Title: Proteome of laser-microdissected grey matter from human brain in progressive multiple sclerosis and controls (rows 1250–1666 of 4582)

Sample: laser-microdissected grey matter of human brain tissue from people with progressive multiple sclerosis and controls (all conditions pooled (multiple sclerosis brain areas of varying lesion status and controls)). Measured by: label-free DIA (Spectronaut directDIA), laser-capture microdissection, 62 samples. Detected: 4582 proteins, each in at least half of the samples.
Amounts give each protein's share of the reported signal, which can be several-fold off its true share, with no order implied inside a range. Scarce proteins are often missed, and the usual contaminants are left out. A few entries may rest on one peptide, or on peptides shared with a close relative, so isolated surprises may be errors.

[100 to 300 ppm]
- AP2-associated protein kinase 1 (AAK1) [Q2M2I8]
- Acyl-CoA-binding domain-containing protein 7 (ACBD7) [Q8N6N7]
- CD166 antigen (ALCAM) [Q13740]
- Aldehyde dehydrogenase 1A1 (ALDH1A1) [P00352]
- Annexin A2 (ANXA2) [P07355]
- AP-3 complex subunit mu-2 (AP3M2) [P53677]
- Actin-related protein 2/3 complex subunit 2 (ARPC2) [O15144]
- Outer mitochondrial transmembrane helix translocase (ATAD1) [Q8NBU5]
- Autophagy-related protein 2 homolog B (ATG2B) [Q96BY7]
- Copper transport protein ATOX1 (ATOX1) [O00244]
- ATP synthase F(0) complex subunit j, mitochondrial (ATP5MJ) [P56378]
- Mitochondrial dicarboxylate carrier (B4DLN1)
- BRI3-binding protein (BRI3BP) [Q8WY22]
- Protein BRICK1 (BRK1) [Q8WUW1]
- Complement C3 (C3) [P01024]
- Calumenin (CALU) [O43852]
- Calpain-2 catalytic subunit (CAPN2) [P17655]
- Cyclin-dependent kinase 5 (CDK5) [Q00535]
- Secretogranin-1 (CHGB) [P05060]
- Charged multivesicular body protein 6 (CHMP6) [Q96FZ7]
- COP9 signalosome complex subunit 3 (COPS3) [Q9UNS2]
- Carboxypeptidase E (CPE) [P16870]
- Carnitine O-acetyltransferase (CRAT) [P43155]
- Src substrate cortactin (CTTN) [Q14247]
- Cytoplasmic FMR1-interacting protein 2 (CYFIP2) [Q96F07]
- Drebrin (DBN1) [Q16643]
- Dynactin subunit 4 (DCTN4) [Q9UJW0]
- Spliceosome RNA helicase DDX39B (DDX39B) [Q13838]
- DnaJ homolog subfamily A member 3, mitochondrial (DNAJA3) [Q96EY1]
- DnaJ homolog subfamily B member 1 (DNAJB1) [P25685]
- Dual specificity protein phosphatase 3 (DUSP3) [P51452]
- Cytoplasmic dynein 1 intermediate chain 2 (DYNC1I2) [Q13409]
- Dynein light chain roadblock-type 1 (DYNLRB1) [Q9NP97]
- Eukaryotic translation initiation factor 4B (EIF4B) [P23588]
- Enolase-phosphatase E1 (ENOPH1) [Q9UHY7]
- Electron transfer flavoprotein-ubiquinone oxidoreductase, mitochondrial (ETFDH) [Q16134]
- Ras GTPase-activating protein-binding protein 2 (G3BP2) [Q9UN86]
- Glutamate receptor ionotropic, NMDA 1 (GRIN1) [Q05586]
- Histone H2A.Z (H2AZ1/H2AZ2) [P0C0S5]
- Histidine--tRNA ligase, cytoplasmic (HARS1) [P12081]
- Hepatoma-derived growth factor-related protein 3 (HDGFL3) [Q9Y3E1]
- High mobility group protein B1 (HMGB1) [P09429]
- Heterogeneous nuclear ribonucleoprotein H (HNRNPH1) [P31943]
- Haptoglobin (HP) [P00738]
- 3-hydroxyacyl-CoA dehydrogenase type-2 (HSD17B10) [Q99714]
- Peroxisomal multifunctional enzyme type 2 (HSD17B4) [P51659]
- Hydroxysteroid dehydrogenase-like protein 2 (HSDL2) [Q6YN16]
- Heat shock 70 kDa protein 13 (HSPA13) [P48723]
- Basement membrane-specific heparan sulfate proteoglycan core protein (HSPG2) [P98160]
- Interleukin enhancer-binding factor 3 (ILF3) [Q12906]
- Isovaleryl-CoA dehydrogenase, mitochondrial (IVD) [P26440]
- UPF0606 protein KIAA1549L (KIAA1549L) [Q6ZVL6]
- Kynurenine--oxoglutarate transaminase 3 (KYAT3) [Q6YP21]
- Leucine-rich repeat-containing protein 57 (LRRC57) [Q8N9N7]
- MICOS complex subunit MIC10 (MICOS10) [Q5TGZ0]
- Migration and invasion enhancer 1 (MIEN1) [Q9BRT3]
- Microtubule cross-linking factor 3 (MTCL3) [Q5TF21]
- Nicotinamide phosphoribosyltransferase (NAMPT) [P43490]
- Neutral cholesterol ester hydrolase 1 (NCEH1) [Q6PIU2]
- Glycylpeptide N-tetradecanoyltransferase 2 (NMT2) [O60551]
- Neuritin (NRN1) [Q9NPD7]
- NSFL1 cofactor p47 (NSFL1C) [Q9UNZ2]
- Nuclear mitotic apparatus protein 1 (NUMA1) [Q14980]
- Protein disulfide-isomerase (P4HB) [P07237]
- Protein PALS2 (PALS2) [Q9NZW5]
- Pre-B-cell leukemia transcription factor-interacting protein 1 (PBXIP1) [Q96AQ6]
- Prenylcysteine oxidase 1 (PCYOX1) [Q9UHG3]
- [Pyruvate dehydrogenase (acetyl-transferring)] kinase isozyme 3, mitochondrial (PDK3) [Q15120]
- Xaa-Pro dipeptidase (PEPD) [P12955]
- Pyridoxine-5'-phosphate oxidase (PNPO) [Q9NVS9]
- Inorganic pyrophosphatase 2, mitochondrial (PPA2) [Q9H2U2]
- Peptidyl-prolyl cis-trans isomerase F, mitochondrial (PPIF) [P30405]
- Serine/threonine-protein phosphatase PP1-beta catalytic subunit (PPP1CB) [P62140]
- Serine/threonine-protein phosphatase PP1-gamma catalytic subunit (PPP1CC) [P36873]
- Serine/threonine-protein phosphatase 2A 56 kDa regulatory subunit delta isoform (PPP2R5D) [Q14738]
- Proteasome subunit alpha type-6 (PSMA6) [P60900]
- 26S proteasome non-ATPase regulatory subunit 13 (PSMD13) [Q9UNM6]
- 26S proteasome non-ATPase regulatory subunit 2 (PSMD2) [Q13200]
- Rab-like protein 6 (RABL6) [Q3YEC7]
- Reticulocalbin-2 (RCN2) [Q14257]
- Regulator of microtubule dynamics protein 3 (RMDN3) [Q96TC7]
- Large ribosomal subunit protein uL13 (RPL13A) [P40429]
- Large ribosomal subunit protein uL29 (RPL35) [P42766]
- Small ribosomal subunit protein uS13 (RPS18) [P62269]
- Small ribosomal subunit protein eS28 (RPS28) [P62857]
- Protein transport protein Sec24C (SEC24C) [P53992]
- Sideroflexin-3 (SFXN3) [Q9BWM7]
- Small glutamine-rich tetratricopeptide repeat-containing protein alpha (SGTA) [O43765]
- SH3 domain-binding glutamic acid-rich-like protein 2 (SH3BGRL2) [Q9UJC5]
- Solute carrier family 12 member 2 (SLC12A2) [P55011]
- Sodium- and chloride-dependent GABA transporter 3 (SLC6A11) [P48066]
- E3 ubiquitin-protein ligase CHIP (STUB1) [Q9UNE7]
- Syntaxin-binding protein 6 (STXBP6) [Q8NFX7]
- Synaptic vesicle glycoprotein 2A (SV2A) [Q7L0J3]
- Synaptotagmin-12 (SYT12) [Q8IV01]
- TBC1 domain family member 10B (TBC1D10B) [Q4KMP7]
- TBC1 domain family member 24 (TBC1D24) [Q9ULP9]
- Tectonin beta-propeller repeat-containing protein 1 (TECPR1) [Q7Z6L1]
- Transmembrane protein 160 (TMEM160) [Q9NX00]
- Target of Myb1 membrane trafficking protein (TOM1) [O60784]
- Ubiquitin-conjugating enzyme E2 L3 (UBE2L3) [P68036]
- Neurosecretory protein VGF (VGF) [O15240]
- Actin nucleation-promoting factor WASL (WASL) [O00401]

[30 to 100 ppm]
- Actin-related protein 2/3 complex subunit 1A (A0A1W2PNV4)
- Alpha-2-macroglobulin-like protein 1 (A2ML1) [A8K2U0]
- Iron-sulfur clusters transporter ABCB7, mitochondrial (ABCB7) [O75027]
- Mitochondrial potassium channel ATP-binding subunit (ABCB8) [Q9NUT2]
- Abl interactor 1 (ABI1) [Q8IZP0]
- Actin-binding LIM protein 1 (ABLIM1) [O14639]
- Short/branched chain specific acyl-CoA dehydrogenase, mitochondrial (ACADSB) [P45954]
- Very long-chain specific acyl-CoA dehydrogenase, mitochondrial (ACADVL) [P49748]
- Aggrecan core protein (ACAN) [P16112]
- Cytoplasmic aconitate hydratase (ACO1) [P21399]
- Fatty acid CoA ligase Acsl3 (ACSL3) [O95573]
- ACTN4 [K7EJH8]
- Actin-related protein 2 (ACTR2) [P61160]
- Disintegrin and metalloproteinase domain-containing protein 22 (ADAM22) [Q9P0K1]
- Proteasomal ubiquitin receptor ADRM1 (ADRM1) [Q16186]
- Agrin (AGRN) [O00468]
- Aminoacyl tRNA synthase complex-interacting multifunctional protein 1 (AIMP1) [Q12904]
- Aflatoxin B1 aldehyde reductase member 2 (AKR7A2) [O43488]
- AMP deaminase 2 (AMPD2) [Q01433]
- Acidic leucine-rich nuclear phosphoprotein 32 family member A (ANP32A) [P39687]
- Annexin A1 (ANXA1) [P04083]
- AP-3 complex subunit delta-1 (AP3D1) [O14617]
- AP complex subunit sigma (AP3S1) [F5H459]
- MICOS complex subunit MIC27 (APOOL) [Q6UXV4]
- Amyloid-beta precursor protein (APP) [P05067]
- DCC-interacting protein 13-alpha (APPL1) [Q9UKG1]
- Adenine phosphoribosyltransferase (APRT) [P07741]
- Rho guanine nucleotide exchange factor 7 (ARHGEF7) [A0A2R8YG42]
- ADP-ribosylation factor-like protein 8B (ARL8B) [Q9NVJ2]
- Armadillo repeat-containing protein 6 (ARMC6) [Q6NXE6]
- Actin-related protein 2/3 complex subunit 5 (ARPC5) [O15511]
- cAMP-regulated phosphoprotein 19 (ARPP19) [P56211]
- Aspartyl/asparaginyl beta-hydroxylase (ASPH) [Q12797]
- Argininosuccinate synthase (ASS1) [P00966]
- ATPase family AAA domain-containing protein 3A (ATAD3A) [Q9NVI7]
- V-type proton ATPase subunit S1 (ATP6AP1) [Q15904]
- Ataxin-10 (ATXN10) [Q9UBB4]
- Dehydrogenase/reductase SDR family member 6 (BDH2) [Q9BUT1]
- Seipin (BSCL2) [Q96G97]
- BTB/POZ domain-containing protein 8 (BTBD8) [Q5XKL5]
- UPF0696 protein C11orf68 (C11orf68) [Q9H3H3]
- Calcium-binding protein 39 (CAB39) [Q9Y376]
- Cysteine--tRNA ligase, cytoplasmic (CARS1) [P49589]
- Serine/threonine-protein kinase MRCK beta (CDC42BPB) [Q9Y5S2]
- Centrosomal protein of 170 kDa protein B (CEP170B) [Q9Y4F5]
- Charged multivesicular body protein 5 (CHMP5) [Q9NZZ3]
- Cold-inducible RNA-binding protein (CIRBP) [Q14011]
- Calsyntenin-1 (CLSTN1) [O94985]
- Catechol O-methyltransferase (COMT) [P21964]
- COP9 signalosome complex subunit 2 (COPS2) [P61201]
- COP9 signalosome complex subunit 4 (COPS4) [Q9BT78]
- COP9 signalosome complex subunit 5 (COPS5) [Q92905]
- COP9 signalosome complex subunit 7a (COPS7A) [Q9UBW8]
- Coronin-1B (CORO1B) [Q9BR76]
- Cytochrome c oxidase subunit 7B, mitochondrial (COX7B) [P24311]
- CREB-regulated transcription coactivator 1 (CRTC1) [Q6UUV9]
- Cold shock domain-containing protein E1 (CSDE1) [O75534]
- Casein kinase II subunit beta (CSNK2B) [P67870]
- Cullin-3 (CUL3) [Q13618]
- Coxsackievirus and adenovirus receptor (CXADR) [P78310]
- Ubiquitin carboxyl-terminal hydrolase CYLD (CYLD) [Q9NQC7]
- Lipoamide acyltransferase component of branched-chain alpha-keto acid dehydrogenase complex, mitochondrial (DBT) [P11182]
- DNA damage-binding protein 1 (DDB1) [Q16531]
- Probable ATP-dependent RNA helicase DDX17 (DDX17) [Q92841]
- RNA helicase (DDX3X) [A0A0D9SF53]
- D-glutamate cyclase, mitochondrial (DGLUCY) [Q7Z3D6]
- Dehydrogenase/reductase SDR family member 7 (DHRS7) [Q9Y394]
- Dickkopf-related protein 3 (DKK3) [Q9UBP4]
- Disks large homolog 1 (DLG1) [Q12959]
- DnaJ homolog subfamily A member 2 (DNAJA2) [O60884]
- Cytoplasmic dynein 1 light intermediate chain 1 (DYNC1LI1) [Q9Y6G9]
- Ethylmalonyl-CoA decarboxylase (ECHDC1) [Q9NTX5]
- Eukaryotic translation initiation factor 2 subunit 2 (EIF2S2) [P20042]
- Eukaryotic translation initiation factor 3 subunit A (EIF3A) [Q14152]
- Eukaryotic translation initiation factor 5 (EIF5) [P55010]
- ELAV-like protein 1 (ELAVL1) [Q15717]
- ELAV-like protein 2 (ELAVL2) [Q12926]
- Elongin-B (ELOB) [Q15370]
- Emerin (EMD) [P50402]
- Ephrin type-A receptor 4 (EPHA4) [P54764]
- Bifunctional glutamate/proline--tRNA ligase (EPRS1) [P07814]
- Endoplasmic reticulum resident protein 44 (ERP44) [Q9BS26]
- Extended synaptotagmin-2 (ESYT2) [A0FGR8]
- Electron transfer flavoprotein subunit alpha, mitochondrial (ETFA) [P13804]
- Tissue factor (F3) [P13726]
- Oxaloacetate tautomerase FAHD2A, mitochondrial (FAHD2A) [Q96GK7]
- Protein FAM107B (FAM107B) [Q9H098]
- Protein FAM241B (FAM241B) [Q96D05]
- rRNA 2'-O-methyltransferase fibrillarin (FBL) [P22087]
- Farnesyl pyrophosphate synthase (FDPS) [P14324]
- FK506-binding protein 15 (FKBP15) [Q5T1M5]
- Peptidyl-prolyl cis-trans isomerase FKBP3 (FKBP3) [Q00688]
- Filamin-B (FLNB) [O75369]
- Formin-like protein 2 (FMNL2) [Q96PY5]
- Fructosamine-3-kinase (FN3K) [Q9H479]
- Far upstream element-binding protein 1 (FUBP1) [Q96AE4]
- Tyrosine-protein kinase Fyn (FYN) [P06241]
- Gamma-aminobutyric acid type B receptor subunit 2 (GABBR2) [O75899]
- Gamma-aminobutyric acid receptor subunit alpha-1 (GABRA1) [P14867]
- Glutathione hydrolase 7 (GGT7) [Q9UJ14]
- Glutaredoxin-1 (GLRX) [P35754]
- Glutaredoxin-3 (GLRX3) [O76003]
- Glycolipid transfer protein (GLTP) [Q9NZD2]
- GMP synthase [glutamine-hydrolyzing] (GMPS) [P49915]
- Guanine nucleotide-binding protein subunit beta-4 (GNB4) [Q9HAV0]
- Glucosamine-6-phosphate deaminase 2 (GNPDA2) [Q8TDQ7]
- Neuronal membrane glycoprotein M6-b (GPM6B) [Q13491]
- G-protein coupled receptor 37-like 1 (GPR37L1) [O60883]
- G-protein coupled receptor family C group 5 member B (GPRC5B) [Q9NZH0]
- Beta-adrenergic receptor kinase 1 (GRK2) [P25098]
- Metabotropic glutamate receptor 3 (GRM3) [Q14832]
- Glutathione S-transferase theta-1 (GSTT1) [P30711]
- Guanylate cyclase soluble subunit alpha-2 (GUCY1A2) [P33402]
- Guanylate kinase (GUK1) [Q16774]
- Histone H2AX (H2AX) [P16104]
- Hyaluronan and proteoglycan link protein 4 (HAPLN4) [Q86UW8]
- Hepatoma-derived growth factor-related protein 2 (HDGFL2) [Q7Z4V5]
- Vigilin (HDLBP) [A0A024R4E5]
- Heterogeneous nuclear ribonucleoprotein A0 (HNRNPA0) [Q13151]
- Hippocalcin-like protein 1 (HPCAL1) [P37235]
- Hemopexin (HPX) [P02790]
- Very-long-chain 3-oxoacyl-CoA reductase (HSD17B12) [Q53GQ0]
- Inactive hydroxysteroid dehydrogenase-like protein 1 (HSDL1) [Q3SXM5]
- Serine protease HTRA2, mitochondrial (HTRA2) [O43464]
- Isoamyl acetate-hydrolyzing esterase 1 homolog (IAH1) [Q2TAA2]
- Isoleucine--tRNA ligase, cytoplasmic (IARS1) [P41252]
- Antiviral innate immune response effector IFIT1 (IFIT1) [P09914]
- Immunoglobulin heavy constant gamma 3 (IGHG3) [P01860]
- Immunoglobulin heavy constant gamma 4 (IGHG4) [P01861]
- IGKV1D-33 [A0A2Q2TTZ9]
- Immunoglobulin kappa variable 3-15 (IGKV3-15) [P01624]
- Immunoglobulin lambda-like polypeptide 5 (IGLL5) [B9A064]
- Importin-7 (IPO7) [O95373]
- IQ motif and SEC7 domain-containing protein 2 (IQSEC2) [Q5JU85]
- Isochorismatase domain-containing protein 1 (ISOC1) [Q96CN7]
- IST1 homolog (IST1) [P53990]
- Potassium voltage-gated channel subfamily A member 2 (KCNA2) [P16389]
- Potassium voltage-gated channel subfamily B member 1 (KCNB1) [Q14721]
- Alpha-ketoglutarate dehydrogenase component 4 (KGD4) [P82909]
- KH domain-containing, RNA-binding, signal transduction-associated protein 1 (KHDRBS1) [Q07666]
- Kinesin-like protein KIF21A (KIF21A) [Q7Z4S6]
- Kinesin light chain 2 (KLC2) [Q9H0B6]
- Laminin subunit beta-2 (LAMB2) [P55268]
- La-related protein 1 (LARP1) [Q6PKG0]
- Leucine--tRNA ligase, cytoplasmic (LARS1) [Q9P2J5]
- Neutrophil gelatinase-associated lipocalin (LCN2) [P80188]
- Galectin-3 (LGALS3) [P17931]
- Galectin-related protein (LGALSL) [Q3ZCW2]
- Lamin-B1 (LMNB1) [P20700]
- Lon protease homolog, mitochondrial (LONP1) [K7EKE6]
- Prolow-density lipoprotein receptor-related protein 1 (LRP1) [Q07954]
- Leucine-rich repeat-containing protein 15 (LRRC15) [Q8TF66]
- Leucine zipper transcription factor-like protein 1 (LZTFL1) [Q9NQ48]
- ADP-ribose glycohydrolase MACROD1 (MACROD1) [Q9BQ69]
- MAP7 domain-containing protein 1 (MAP7D1) [Q3KQU3]
- Stress-activated protein kinase JNK (MAPK10) [A0A286YEN5]
- Mitofusin-2 (MFN2) [O95140]
- Monoglyceride lipase (MGLL) [A0A0C4DFN3]
- Multimerin-2 (MMRN2) [Q9H8L6]
- MOB-like protein phocein (MOB4) [Q9Y3A3]
- Mitochondrial pyruvate carrier 2 (MPC2) [O95563]
- Mannose-6-phosphate isomerase (MPI) [P34949]
- Large ribosomal subunit protein uL24m (MRPL24) [Q96A35]
- Major vault protein (MVP) [Q14764]
- Myosin-14 (MYH14) [Q7Z406]
- Nascent polypeptide-associated complex subunit alpha, muscle-specific form (NACA) [E9PAV3]
- NAD kinase 2, mitochondrial (NADK2) [Q4G0N4]
- NEDD8-activating enzyme E1 regulatory subunit (NAE1) [Q13564]
- Nucleosome assembly protein 1-like 5 (NAP1L5) [Q96NT1]
- NCK-interacting protein with SH3 domain (NCKIPSD) [Q9NZQ3]
- Cysteine desulfurase (NFS1) [Q9Y697]
- Neuroligin-2 (NLGN2) [Q8NFZ4]
- Neurexin-1 (NRXN1) [Q9ULB1]
- 5'-nucleotidase (NT5E) [P21589]
- Diphosphoinositol polyphosphate phosphohydrolase 1 (NUDT3) [O95989]
- Numb-like protein (NUMBL) [Q9Y6R0]
- OCIA domain-containing protein 1 (OCIAD1) [Q9NX40]
- Protein O-GlcNAcase (OGA) [O60502]
- Noelin (OLFM1) [Q99784]
- 5-oxoprolinase (OPLAH) [O14841]
- Oxysterol-binding protein 1 (OSBP) [P22059]
- Oxysterol-binding protein-related protein 1 (OSBPL1A) [Q9BXW6]
- Mitochondrial inner membrane protein OXA1L (OXA1L) [Q15070]
- Serine/threonine-protein kinase OSR1 (OXSR1) [O95747]
- Serine/threonine-protein kinase PAK 2 (PAK2) [Q13177]
- 4'-phosphopantetheine phosphatase (PANK4) [Q9NVE7]
- Pterin-4-alpha-carbinolamine dehydratase (PCBD1) [P61457]
- Pyruvate dehydrogenase protein X component, mitochondrial (PDHX) [O00330]
- Protein disulfide-isomerase A4 (PDIA4) [P13667]
- PEX5-related protein (PEX5L) [Q8IYB4]
- Prefoldin subunit 4 (PFDN4) [Q9NQP4]
- Prefoldin subunit 5 (PFDN5) [Q99471]
- Prefoldin subunit 6 (PFDN6) [O15212]
- Serine/threonine-protein phosphatase PGAM5, mitochondrial (PGAM5) [Q96HS1]
- Phosphatase and actin regulator 1 (PHACTR1) [Q9C0D0]
- Phosphatidylinositol 5-phosphate 4-kinase type-2 gamma (PIP4K2C) [Q8TBX8]
- Phosphatidylinositol 4-phosphate 5-kinase type-1 alpha (PIP5K1A) [Q99755]
- 1-phosphatidylinositol 4,5-bisphosphate phosphodiesterase delta-1 (PLCD1) [P51178]
- 1-phosphatidylinositol 4,5-bisphosphate phosphodiesterase gamma-1 (PLCG1) [P19174]
- Plastin-3 (PLS3) [P13797]
- Plexin-A1 (PLXNA1) [Q9UIW2]
- NADPH--cytochrome P450 reductase (POR) [P16435]
- Liprin-alpha-2 (PPFIA2) [O75334]
- Peptidyl-prolyl cis-trans isomerase B (PPIB) [P23284]
- Neurabin-2 (PPP1R9B) [Q96SB3]
- Serine/threonine-protein phosphatase 6 regulatory subunit 2 (PPP6R2) [O75170]
- Prolyl endopeptidase-like (PREPL) [Q4J6C6]
- cAMP-dependent protein kinase catalytic subunit alpha (PRKACA) [P17612]
- Protein kinase C alpha type (PRKCA) [P17252]
- Phosphoribosyl pyrophosphate synthase-associated protein 2 (PRPSAP2) [O60256]
- Proline-rich protein 36 (PRR36) [Q9H6K5]
- PC4 and SFRS1-interacting protein (PSIP1) [O75475]
- Proteasome subunit beta type-2 (PSMB2) [P49721]
- Proteasome subunit beta type-4 (PSMB4) [P28070]
- 26S proteasome regulatory subunit 4 (PSMC1) [P62191]
- 26S proteasome regulatory subunit 8 (PSMC5) [P62195]
- 26S proteasome non-ATPase regulatory subunit 1 (PSMD1) [Q99460]
- 26S proteasome non-ATPase regulatory subunit 14 (PSMD14) [O00487]
- 26S proteasome non-ATPase regulatory subunit 3 (PSMD3) [O43242]
- 26S proteasome non-ATPase regulatory subunit 7 (PSMD7) [P51665]
- 26S proteasome non-ATPase regulatory subunit 8 (PSMD8) [P48556]
- Proteasome activator complex subunit 2 (PSME2) [Q9UL46]
- Protein-tyrosine kinase 2-beta (PTK2B) [Q14289]
- Putative peptidyl-tRNA hydrolase PTRHD1 (PTRHD1) [Q6GMV3]
- KH domain-containing RNA-binding protein QKI (QKI) [Q96PU8]
- Ras-related protein Rab-24 (RAB24) [Q969Q5]
- Rab3 GTPase-activating protein catalytic subunit (RAB3GAP1) [Q15042]
- Rab3 GTPase-activating protein non-catalytic subunit (RAB3GAP2) [Q9H2M9]
- Ras-related protein Rab-4A (RAB4A) [P20338]
- Geranylgeranyl transferase type-2 subunit beta (RABGGTB) [P53611]
- Rab-like protein 3 (RABL3) [Q5HYI8]
- Rap1 GTPase-activating protein 2 (RAP1GAP2) [Q684P5]
- Regulator of G-protein signaling 7 (RGS7) [P49802]
- GTP-binding protein Rheb (RHEB) [Q15382]
- Aminopeptidase B (RNPEP) [Q9H4A4]
- Large ribosomal subunit protein eL14 (RPL14) [P50914]
- Large ribosomal subunit protein eL15 (RPL15) [P61313]
- Large ribosomal subunit protein uL22 (RPL17) [P18621]
- Large ribosomal subunit protein uL14 (RPL23) [P62829]
- Large ribosomal subunit protein uL3 (RPL3) [P39023]
- Dolichyl-diphosphooligosaccharide--protein glycosyltransferase subunit 1 (RPN1) [P04843]
- Small ribosomal subunit protein eS17 (RPS17) [P08708]
- Small ribosomal subunit protein eS19 (RPS19) [P39019]
- Small ribosomal subunit protein uS10 (RPS20) [P60866]
- Small ribosomal subunit protein eS25 (RPS25) [P62851]
- Small ribosomal subunit protein eS7 (RPS7) [P62081]
- RNA transcription, translation and transport factor protein (RTRAF) [Q9Y224]
- RuvB-like 2 (RUVBL2) [Q9Y230]
- Protein S100-A10 (S100A10) [P60903]
- Sacsin (SACS) [Q9NZJ4]
- Ribosome maturation protein SBDS (SBDS) [Q9Y3A5]
- Myotubularin-related protein 5 (SBF1) [O95248]
- Sodium channel regulatory subunit beta-3 (SCN3B) [Q9NY72]
- Protein transport protein Sec31A (SEC31A) [O94979]
- Septin-4 (SEPTIN4) [O43236]
- SERPINE1 mRNA-binding protein 1 (SERBP1) [Q8NC51]
- Sideroflexin-5 (SFXN5) [Q8TD22]
- NAD-dependent protein deacylase sirtuin-5, mitochondrial (SIRT5) [Q9NXA8]
- Electrogenic aspartate/glutamate antiporter SLC25A13, mitochondrial (SLC25A13) [Q9UJS0]
- Mitochondrial outer membrane protein SLC25A46 (SLC25A46) [Q96AG3]
- Proton myo-inositol cotransporter (SLC2A13) [Q96QE2]
- Choline transporter-like protein 1 (SLC44A1) [Q8WWI5]
- Sodium-driven chloride bicarbonate exchanger (SLC4A10) [Q6U841]
- Sodium-dependent proline transporter (SLC6A7) [Q99884]
- Sodium/calcium exchanger 1 (SLC8A1) [E7EV41]
- STE20-like serine/threonine-protein kinase (SLK) [Q9H2G2]
- Staphylococcal nuclease domain-containing protein 1 (SND1) [Q7KZF4]
- Small nuclear ribonucleoprotein-associated proteins B and B' (SNRPB) [P14678]
- Small nuclear ribonucleoprotein Sm D2 (SNRPD2) [P62316]
- Sorting nexin-27 (SNX27) [Q96L92]
- Sorbitol dehydrogenase (SORD) [Q00796]
- SRC kinase signaling inhibitor 1 (SRCIN1) [Q9C0H9]
- Spermidine synthase (SRM) [P19623]
- Signal transducing adapter molecule 1 (STAM) [Q92783]
- Serine/threonine-protein kinase 32C (STK32C) [Q86UX6]
- Stomatin (STOM) [P27105]
- Serine-threonine kinase receptor-associated protein (STRAP) [Q9Y3F4]
- Synaptojanin-2-binding protein (SYNJ2BP) [P57105]
- Synaptoporin (SYNPR) [Q8TBG9]
- Synaptophysin-like protein 1 (SYPL1) [Q16563]
- TAR DNA-binding protein 43 (TARDBP) [Q13148]
- Tubulin-specific chaperone A (TBCA) [O75347]
- Fructose-2,6-bisphosphatase TIGAR (TIGAR) [Q9NQ88]
- Mitochondrial import inner membrane translocase subunit Tim22 (TIMM22) [Q9Y584]
- Voltage-gated monoatomic cation channel TMEM109 (TMEM109) [Q9BVC6]
- Cell cycle control protein 50A (TMEM30A) [Q9NV96]
- Thioredoxin-related transmembrane protein 4 (TMX4) [Q9H1E5]
- Tensin-1 (TNS1) [Q9HBL0]
- Mitochondrial import receptor subunit TOM22 homolog (TOMM22) [Q9NS69]
- Tripeptidyl-peptidase 1 (TPP1) [O14773]
- Tumor protein p63-regulated gene 1-like protein (TPRG1L) [Q5T0D9]
- Trafficking protein particle complex subunit 8 (TRAPPC8) [Q9Y2L5]
- Tripartite motif-containing protein 3 (TRIM3) [O75382]
- E3 ubiquitin-protein ligase TRIP12 (TRIP12) [Q14669]
- CCA tRNA nucleotidyltransferase 1, mitochondrial (TRNT1) [Q96Q11]
- TSC22 domain family protein 1 (TSC22D1) [Q15714]
- Elongation factor Ts, mitochondrial (TSFM) [P43897]
- Tetraspanin-7 (TSPAN7) [P41732]
- Thioredoxin reductase 1, cytoplasmic (TXNRD1) [Q16881]
- SUMO-conjugating enzyme UBC9 (UBE2I) [P63279]
- NEDD8-conjugating enzyme Ubc12 (UBE2M) [P61081]
- UBX domain-containing protein 6 (UBXN6) [Q9BZV1]
- Ubiquitin-fold modifier-conjugating enzyme 1 (UFC1) [Q9Y3C8]
- General vesicular transport factor p115 (USO1) [O60763]
- Ubiquitin carboxyl-terminal hydrolase 7 (USP7) [Q93009]
- Vesicle-associated membrane protein 3 (VAMP3) [Q15836]
- Valine--tRNA ligase (VARS1) [P26640]
- Tryptophan--tRNA ligase, cytoplasmic (WARS1) [P23381]
- Actin-binding protein WASF3 (WASF3) [Q9UPY6]
- WD repeat-containing protein 37 (WDR37) [Q9Y2I8]
- WD repeat-containing protein 47 (WDR47) [O94967]
- Serine/threonine-protein kinase WNK2 (WNK2) [Q9Y3S1]
- Xaa-Pro aminopeptidase 1 (XPNPEP1) [Q9NQW7]
- Protein zyg-11 homolog B (ZYG11B) [Q9C0D3]